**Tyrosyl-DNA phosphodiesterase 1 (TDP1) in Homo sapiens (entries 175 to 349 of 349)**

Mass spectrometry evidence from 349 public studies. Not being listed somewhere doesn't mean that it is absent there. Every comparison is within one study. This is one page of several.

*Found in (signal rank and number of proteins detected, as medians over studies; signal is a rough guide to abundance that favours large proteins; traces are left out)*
prostate cancer organoids; #4300 of 7100 (1 study)
kidney tubular epithelial cells; #4900 of 9200 (1 study)
SNU-C5 cells (Homo sapiens with Escherichia coli); #4800 of 9100 (1 study)
UT-7 cells; #3900 of 5900 (1 study)
ML-2 cells; #3900 of 5800 (1 study)
Caco-2 cells; #4300 of 7100 (2 studies, 4100 to 4500)
HMy2.C1R cells; #4500 of 7700 (1 study)
KM12L4a cells; #3800 of 5600 (1 study)
LPS141 cells; #4200 of 6600 (1 study)
colorectal cancer organoids; #4000 of 6200 (1 study)
low-grade serous ovarian carcinoma cell lines; #3800 of 5500 (1 study)
HT-1080 cells; #4700 of 8500 (2 studies, 4400 to 5000)
MCF-7 cells; #4600 of 7900 (8 studies, middle half 4000 to 4800)
choroid plexus organoids; #4100 of 6300 (1 study)
HepG2 cells; #4700 of 8200 (9 studies, middle half 4500 to 5300)
fibroblasts (Homo sapiens with Murine respirovirus); #4400 of 7300 (1 study)
iPSC-derived cardiac cells; #4300 of 6800 (1 study)
Ewing sarcoma xenograft tumors (Homo sapiens with Mus musculus); #3900 of 5600 (1 study)
A673 cells; #4200 of 6300 (1 study)
HCT116 cells; #4700 of 7800 (7 studies, 3600 to 6100)
SK-N-BE(2) cells; #4300 of 6800 (2 studies, 4000 to 4600)
EA.hy926 cells; #4700 of 7900 (2 studies, 3900 to 5400)
KYSE-270 cells; #4800 of 8300 (1 study)
SNU-C5 cells; #4700 of 8000 (1 study)
OPM-2 cells; #4800 of 8100 (1 study)
Caco-2 cells (Homo sapiens with Severe acute respiratory syndrome coronavirus 2); #4600 of 7400 (1 study)
BE(2)-C cells; #4600 of 7400 (1 study)
iPSC-derived dopaminergic neurons; #5000 of 8800 (1 study)
A375 cells; #4200 of 6100 (3 studies, 3200 to 6100)
mesangial cells; #4400 of 6800 (1 study)
dermal fibroblasts; #4600 of 7100 (2 studies, 3600 to 5500)
ARPE-19 cells; #4900 of 8300 (1 study)
K562 cells; #4800 of 7700 (8 studies, middle half 4100 to 4900)
HUVEC; #4700 of 7500 (4 studies, 2900 to 5300)
mesenchymal stem cells; #4700 of 7500 (1 study)
cholangiocytes; #4700 of 7500 (1 study)
colon organoids; #4700 of 7500 (1 study)
iPSC-derived retinal pigment epithelium; #4800 of 7600 (1 study)
cultured cancer cells; #5000 of 8300 (1 study)
THP-1 macrophages; #4600 of 7100 (1 study)
medulloblastoma tumor; #5000 of 8300 (1 study)
hESC-derived organoids; #4700 of 7200 (1 study)
QBI-293 cells; #4600 of 7000 (1 study)
placenta barrier model; #4700 of 7200 (1 study)
Calu-3 cells (Homo sapiens with Severe acute respiratory syndrome coronavirus 2); #4800 of 7400 (1 study)
Calu-3 cells; #4900 of 7400 (1 study)
A549-hACE2 cells (Homo sapiens with Severe acute respiratory syndrome coronavirus 2); #4600 of 6700 (1 study)
lung endothelial cells; #5200 of 8500 (1 study)
A549-hACE2 cells; #4700 of 6700 (1 study)
lentoid bodies; #5300 of 8700 (1 study)
Huh7 cells (Homo sapiens with Severe acute respiratory syndrome coronavirus 2); #5000 of 7600 (1 study)
22Rv1 cells; #4900 of 7300 (1 study)
PANC-1 cells; #5200 of 8200 (2 studies, 4700 to 5700)
iPSC-derived astrocytes (Homo sapiens with JC polyomavirus); #5000 of 7600 (1 study)
THP-1 macrophages (Homo sapiens with Vaccinia virus); #4900 of 7200 (1 study)
NCI-H1975 cells; #5200 of 7900 (1 study)
A549 cells; #5100 of 7700 (10 studies, middle half 4400 to 5500)
SU.86.86 cells; #5200 of 7900 (1 study)
ovarian tumor; #5600 of 8900 (1 study)
A549 cells (Homo sapiens with Influenza A virus); #5400 of 8600 (1 study)
kidney endothelial cells; #5500 of 8500 (1 study)
Huh7 cells; #5400 of 8200 (5 studies, 4900 to 6300)
head and neck squamous cell carcinoma tumor; #5700 of 9200 (1 study)
COR-L24 cells; #5600 of 8500 (1 study)
SK-MEL-2 cells; #5500 of 8000 (1 study)
liver endothelial cells; #5700 of 8400 (1 study)
colorectal tumor; #6200 of 10000 (1 study)
endothelial colony forming cells; #5700 of 8300 (1 study)
SW1463 cells; #5900 of 8600 (1 study)
1321N1 cells; #6700 of 11000 (1 study)

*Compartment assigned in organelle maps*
nucleus; NCI-H1568 cells, NCI-H1975 cells, NCI-H2009 cells, Flp-In 293 cells, U2OS cells, SGBS preadipocytes

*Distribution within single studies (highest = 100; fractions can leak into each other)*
haematopoietic and lymphoid cancer cell lines 100, thyroid cancer cells 92, soft tissue cancer cell lines 87, large intestine cancer cell lines 66, down to autonomic ganglia cancer cell lines 35
SK-BR-3 cells 100, LCC2 cells 71, HCC1187 cells 71, MCF7 cells 70, down to HCC1937 cells 39
MDA-MB-453 cells 100, MDA-MB-231 cells 75, HCC1599 cells 73, MDA-MB-468 cells 62, down to HCC1937 cells 39
embryoid bodies 100, induced pluripotent stem cells 90, foreskin fibroblasts 47
RKO cells 100, induced pluripotent stem cells 75, HT-29 cells 36
embryoid bodies 100, embryonic stem cells 93, foreskin fibroblasts 56
MM6 cells 100, MV4-11 cells 87, OCI-AML3 cells 85, SIG-M5 cells 84, down to UT-7 cells 48
Jurkat cells 100, HEK293T cells 54, SK-N-AS cells 43, CAL-33 cells 20
HEK293T cells 100, RPE1 cells 95, HCT116 cells 72, U2OS cells 52
BLM cells 100, SK-MEL-147 cells 99, Jurkat cells 94, NCI-H2030 cells 78, down to K562 cells 27
fractions of neural stem cells: nucleus 100, whole 41, cytosol 22
NOMO-1 cells 100, MOLM-16 cells 94, K562 cells 44

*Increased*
human cerebral organoids derived from stem cells; day 25 vs day 0 of differentiation: 1.4x (n=4)
crude chromatin fraction of human HEK293 cells; heat shock vs control: 3.1x (n=3)
crude chromatin fraction of human HEK293 cells; heat shock followed by recovery vs control: 3x (n=3)
human induced pluripotent stem cells 201B7 vs human dermal fibroblasts HDF1388 in culture; iPSC 201B7 vs parental dermal fibroblasts: 2.8x (n=3)
human K029A melanoma cells; chronic BRAF-inhibitor resistant vs parental, both DMSO-treated: 1.4x (n=3)
human LNCaP prostate cancer cells vs human RWPE-1 benign prostate epithelial cells; LNCaP prostate cancer cells vs benign RWPE-1 cells, both in MEM: 1.8x (n=3)
early-stage non-small cell lung cancer tumours; large cell neuroendocrine carcinoma vs adenocarcinoma: 1.4x (n=10)
human MCF7 breast cancer cells; long-term estrogen-deprived (LTED) cells in their own estrogen-free medium vs parental cells in normal medium: 1.6x (n=3)
human MCF7 breast cancer cells; long-term estrogen deprivation vs parental regular medium: 1.6x (n=3)
human PANC-1 pancreatic carcinoma cells; vvDD-IL15 vaccinia virus infection vs mock: 1.4x (n=4)
human PANC-1 pancreatic carcinoma cells; vvDD-IL2 vaccinia virus infection vs mock: 1.4x (n=4)
human induced pluripotent stem cell-derived retinal pigment epithelium monolayers; 48 h after enzymatic dissociation vs undissociated monolayer: 1.3x (n=3)
human SH-SY5Y neuroblastoma cells; differentiated vs undifferentiated, wild type: 1.6x (n=3)
primary human umbilical vein endothelial cells (HUVEC); 1 mM glyoxal (48 h) vs untreated: 1.6x (n=4)

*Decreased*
human 1BR3-hTERT immortalized fibroblasts; 6 Gy irradiation (48 h) vs untreated, in PBRM1 knockout cells: 1.9x (n=2)
human A549 lung adenocarcinoma cells; bleomycin (60 ug/mL, 72 h) vs DMSO control: 1.9x (n=5)
human cerebral organoids derived from stem cells; day 43 vs day 0 of differentiation: 1.6x (n=4)
human cerebral organoids derived from stem cells; day 70 vs day 0 of differentiation: 1.9x (n=4)
human cerebral organoids derived from stem cells; day 120 vs day 0 of differentiation: 1.7x (n=4)
patient-derived GNS166 glioma stem cells cultured as adherent neural stem cell cultures; 5 µM FRB44 vs untreated: 1.8x (n=4)
patient-derived GNS166 glioma stem cells cultured as adherent neural stem cell cultures; 5 µM FRB56 vs untreated: 1.7x (n=4)
human GSC456 glioblastoma stem cells; YRDC knockdown vs control knockdown, both in high threonine medium: 1.3x (n=4)
human HCT-116 colon cancer cells; CB039 (24 h) vs DMSO: 1.5x (n=4)
human HEK293 cells; COX6B1 knockout vs wild type: 1.5x (n=3)
human HEK293T cells; chronic heat stress 39 °C for 4 days vs 37 °C, wild type: 1.6x (n=3)
human HEK293T cells; chronic heat stress 39 °C for 4 days vs 37 °C, Hsp90α knockout: 1.8x (n=3)
human HEK293T cells; MLN4924 vs DMSO in cysteine-free medium: 1.6x (n=4)
NP-40-soluble fraction of human IMR90 lung fibroblasts; replicative senescent vs proliferative: 1.9x (n=4)
NP-40-soluble fraction of human IMR90 lung fibroblasts; replicative senescent vs proliferative, both ATP-supplemented: 2x (n=4)
total lysate of human IMR90 lung fibroblasts; replicative senescent vs proliferative: 2x (n=4)
proliferative early-passage human IMR90 lung fibroblasts; Inflachromene (5 days) vs untreated: 3.3x (n=3)
proliferative early-passage human IMR90 lung fibroblasts; serum starvation (0.01% FBS, 1 day) vs complete medium: 2.6x (n=3)
human IMR90 lung fibroblasts; replicative senescence vs proliferative cells: 1.7x (n=4)
H9 human embryonic stem cells differentiating into induced neurons by NGN2 induction; day 1 vs day 0 of neuronal differentiation: 1.4x (n=2)
H9 human embryonic stem cells differentiating into induced neurons by NGN2 induction; day 2 vs day 0 of neuronal differentiation: 1.7x (n=2)
H9 human embryonic stem cells differentiating into induced neurons by NGN2 induction; day 4 vs day 0 of neuronal differentiation: 2.1x (n=2)
H9 human embryonic stem cells differentiating into induced neurons by NGN2 induction; day 6 vs day 0 of neuronal differentiation: 2.2x (n=2); this study has 3 more such comparisons
human iPSC-derived cells carrying doxycycline-inducible NGN2, cultured feeder-free; day 7 of neuronal induction vs undifferentiated iPSCs: 2.3x (n=3)
human iPSC-derived cells carrying doxycycline-inducible NGN2, cultured feeder-free; day 14 of neuronal induction vs undifferentiated iPSCs: 2x (n=3)
human iPSC-derived cardiomyocytes; day 60 vs day 5 of maturation, cTnC D65A mutant: 61x (n=3)
human induced pluripotent stem cells differentiated into keratinocytes in culture; day 17 of differentiation vs day 0: 1.9x (n=5)
human KOLF2.1J iPSCs differentiated into neurons in culture; day 7 of neuronal differentiation vs undifferentiated iPSCs: 2.2x (n=5)
human KOLF2.1J iPSCs differentiated into neurons in culture; day 10 of neuronal differentiation vs undifferentiated iPSCs: 2.5x (n=5)
human KOLF2.1J iPSCs differentiated into neurons in culture; day 14 of neuronal differentiation vs undifferentiated iPSCs: 2.9x (n=5)
human KOLF2.1J iPSCs differentiated into neurons in culture; day 21 of neuronal differentiation vs undifferentiated iPSCs: 2.8x (n=5)
human KOLF2.1J iPSCs differentiated into neurons in culture; day 28 of neuronal differentiation vs undifferentiated iPSCs: 3.5x (n=5)
NP-40-soluble proteins of human K562 cells; heat shock (0 h recovery) vs mock shock: 1.3x (n=3)
NP-40-soluble proteins of human K562 cells; heat shock (1 h recovery) vs mock shock: 1.5x (n=3)
NP-40-soluble proteins of human K562 cells; heat shock (2 h recovery) vs mock shock: 1.5x (n=3)
immortalized human KM155C25 skeletal muscle satellite cells; differentiation day 2 (48 h) vs proliferating myoblasts (day -1): 1.5x (n=3)
immortalized human KM155C25 skeletal muscle satellite cells; differentiation day 3 (72 h) vs proliferating myoblasts (day -1): 1.7x (n=3)
immortalized human KM155C25 skeletal muscle satellite cells; differentiation day 4 (96 h) vs proliferating myoblasts (day -1): 1.8x (n=3)
human LM3 hepatocellular carcinoma cells; MALAT1 knockdown vs negative control: quantified only in control (n=3)
human LNCaP cells grown in charcoal-stripped serum medium; 10 nM R1881 vs ethanol vehicle: 2x (n=3)
human LUHMES cells differentiated towards neurons in culture; day 15 of differentiation vs day 0, wild type: 1.7x (n=3)
human MDA-MB-231 breast cancer cells; palbociclib (7 days) vs DMSO, in serum-containing medium: 2.4x (n=2)
human MDA-MB-231 breast cancer cells; palbociclib (7 days) vs DMSO, serum-free medium for the last 24 h: 2.4x (n=3)
human MOLM-14 acute myeloid leukemia cells; 100 nM crenolanib vs DMSO control: 1.9x (n=3)
human MOLM-14 acute myeloid leukemia cells; crenolanib plus HPI-1 combination vs DMSO control: 1.6x (n=3)
primary human myotubes differentiated in culture from skeletal muscle myoblasts in serum-free medium; day 10 vs day 1 of differentiation, without IGF1: quantified only in -IGF1 day 1 (n=4)
pancreatic cells differentiated in vitro from human embryonic stem cell line HUES8; day 59 duct-like organoids vs day 13 pancreatic progenitors: 1.6x (n=3)
human ReNcell neural stem cells differentiated into neurons; day 3 vs day 0 of neuronal induction, 2D culture: 1.4x (n=2)
human ReNcell neural stem cells differentiated into neurons; day 8 vs day 0 of neuronal induction, 2D culture: 2.2x (n=2)
human ReNcell neural stem cells differentiated into neurons; day 18 vs day 0 of neuronal induction, 2D culture: 2.4x (n=2)
human ReNcell neural stem cells differentiated into neurons; day 3 vs day 0 of neuronal induction, 3D culture: 1.4x (n=2); this study has 2 more such comparisons
human SH-SY5Y neuroblastoma cells; FT671 vs DMSO, undifferentiated: 1.7x (n=3)
human SH-SY5Y neuroblastoma cells; retinoic acid in 10% FBS for 6 days vs undifferentiated: 2x (n=3)
human SH-SY5Y neuroblastoma cells; differentiation for 10 days vs undifferentiated, wild type: 1.5x (n=3)
human SKBR3 cells; 10-fold excess cysteine vs complete medium (24 h): 2x (n=3)
human SKOV3-IP1 ovarian cancer cells; 500 nM decitabine vs untreated: 2.3x (n=3)
human SUM159 breast cancer cells; MZ1-resistant vs parental: 2x (n=4)
human U251 glioblastoma cells under continuous temozolomide treatment; temozolomide for 3 days vs untreated: 1.6x (n=5)
human U251 glioblastoma cells under continuous temozolomide treatment; temozolomide for 6 days vs untreated: 2.5x (n=5)
human U937 promonocytic cells; DON plus prostratin vs untreated: 1.4x (n=3)

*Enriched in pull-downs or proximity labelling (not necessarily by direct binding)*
immunoprecipitates from human chronic lymphocytic leukemia cells vs immunoprecipitates from human B-cell lysates; TCL1A antibody pull-down vs IgG isotype control: quantified only in CLL TCL1A IP (n=3)
anti-FLAG pull-downs from human HEK293T cells; FLAG-Nup50 (aa 1-120) pull-down vs empty vector: quantified only in FLAG-Nup50 1-120 (n=3)
streptavidin-bead pull-downs from human HEK293T cell lysate; nucleosome pull-down vs empty beads: quantified only in nucleosome (n=3)
streptavidin-bead pull-downs from human HEK293T cell lysate; chromatosome (unmodified H1.2) pull-down vs empty beads: quantified only in chromatosome unmodified (n=3)
anti-GFP pull-downs from human U2OS (FRT) cells expressing GFP-tagged proteins; PARP1-GFP pull-down vs GFP alone, unirradiated: 280x (n=4)
anti-GFP pull-downs from human U2OS (FRT) cells expressing GFP-tagged proteins; PARP1-GFP pull-down vs GFP alone, both UV-C irradiated: quantified only in PARP1, UV (n=4)
anti-GFP pull-downs from human U2OS cells; GFP-TPX2 pull-down vs GFP alone: quantified only in GFP-TPX2 (n=3)

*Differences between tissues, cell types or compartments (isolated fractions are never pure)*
laser-microdissected epithelial cells from human fallopian tube lesions and high-grade serous carcinoma; FOXJ1-positive vs FOXJ1-negative epithelium: 1.8x higher (n=25)
Homo sapiens; fibroblasts vs iPSCs: 1.9x lower (n=3)
Homo sapiens; foreskin fibroblasts vs H9 embryonic stem cells: 1.6x lower (n=3)
Homo sapiens; immortalized HCMEC/D3 cells vs primary HBMVEC: 1.6x lower (n=3)
human neural stem cells; nucleus vs whole cell input: 2.2x higher (n=4)
human neural stem cells; nucleus vs cytosol: 4.5x higher (n=4)
Homo sapiens; hSYN1::dTomato+ neurons vs SOX2::EGFP+ progenitors at day 60: 1.6x lower (n=3)
Homo sapiens; RKO cells vs iPSCs: 1.3x higher (n=3)

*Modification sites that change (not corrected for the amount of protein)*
K114 acetylation (Q9NUW8): human JJN3 multiple myeloma cells; KANSL2 knockout vs wild type: 1.5x higher (n=4)
S61 phosphorylation (Q9NUW8): human SW837 colorectal cancer cells; MRTX1257 (24 h) vs DMSO: 1.3x lower (n=4)
T309 phosphorylation (Q9NUW8): human PANC-1 pancreatic carcinoma cells; vvDD-IL2 vaccinia virus infection vs mock: 4.3x higher (n=4)